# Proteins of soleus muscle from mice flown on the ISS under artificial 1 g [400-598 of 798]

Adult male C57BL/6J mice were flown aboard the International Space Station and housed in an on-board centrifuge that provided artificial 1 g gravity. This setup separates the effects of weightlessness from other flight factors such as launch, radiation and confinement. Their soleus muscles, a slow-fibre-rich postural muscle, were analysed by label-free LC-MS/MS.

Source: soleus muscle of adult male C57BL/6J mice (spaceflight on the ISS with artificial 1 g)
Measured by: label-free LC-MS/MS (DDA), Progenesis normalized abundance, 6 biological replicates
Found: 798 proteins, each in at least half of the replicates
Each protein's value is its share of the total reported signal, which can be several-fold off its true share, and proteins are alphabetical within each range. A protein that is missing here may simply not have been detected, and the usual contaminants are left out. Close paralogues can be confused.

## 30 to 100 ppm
Aars1; Aco1; Acp1; Acss1; Adh1; Adipoq; Akr1b8/Akr1b7; Angptl7; Bag3; Bckdhb; Camk2d; Cand2; Cct2; Cdc42; Dpp3; Ehd2; Eif4a2.
Fth1; Gdi1; Glrx3; Glrx5; Gmpr; Gnb4; Gpt; Gpx3; H1-2; H1-4; Hnrnpk; Hpx; Hspb8; Ighm; Jph2; Lama2; Lamc1.
Lmod2; Lta4h; Me3; Mpc2; Mpst; Mustn1; Myoc; Nedd8; Nid1; Oplah; Pcbp1; Pdia3; Pdk4; Pgd; Ppp2ca; Prkar1a; Psma1.
Psma3; Psma4; Psma5; Psma7; Psmb3; Psmb4; Psmb6; Psmd11; Psmd13; Psmd2; Psmd7; Pura; Pvalb; Qdpr; Rab11b; Rab18; Rplp0.
Rps19; S100a6; Serpinc1; Serpinf1; Slc25a11; Spr; St13; Suclg2; Synm; Sypl2; Thop1; Tnmd; Tppp3; Trap1; Ttr; Tuba1b; Tubb5.
Txndc17; Txnl1; Txnrd1; Uba3; Uchl3; Vwa8; Wars1.

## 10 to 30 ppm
Aarsd1; Acad10; Acad8; Actb; Akr1a1/Akr1e2; Anxa4; Apoo; Apool; As3mt; Asrgl1; Atox1; Atp5mj; Bckdha; Blvra; Bphl; C8b; Cap2; Carnmt1; Cct8; Cfb; Chchd2; Cmbl.
Cmpk1; Cndp2; Col15a1; Col6a1; Coq3; Coro6; Cox7c; Cse1l; Dars1; Ddb1; Ddx39b; Dhrs4; Dnm1l; Dstn; Eef1a1; Fis1; Gart; Gpd1l; Gpx1; Gstm5; Hagh; Hnrnpa2b1.
Hnrnpd; Hsd17b10; Hsp90b1; Inmt; Kyat3; Lamb2; Letm1; Lonp1; Lypla1; Map3k20; Mavs; Mccc1; Me1; Mybph; Mylk2; Naxe; Ndufs7; Nme1; Nsfl1c; Pacsin3; Pc; Pcca.
Phyhd1; Plg; Postn; Ppa1; Ppa2; Ppp2r2a; Ppp3ca; Ppp5c; Prps1; Psmb1; Psmb2; Psmc1; Psmc2; Psmc3; Psmc4; Psmc6; Psmd3; Psmd4; Psmd9; Ptgr2; Ptma; Ptms.
UPF0598 protein C8orf82 homolog (Q8VE95); Rac1/Rac2; Rad23b; Rdx; Rplp2; Rtn4; Samm50; Serpina3n; Sgcd; Slc25a20; Tigar; Timm8a1; Tkt; Tln1; Tom1; Tpp2; Usp14; Xpnpep1; Ybx3.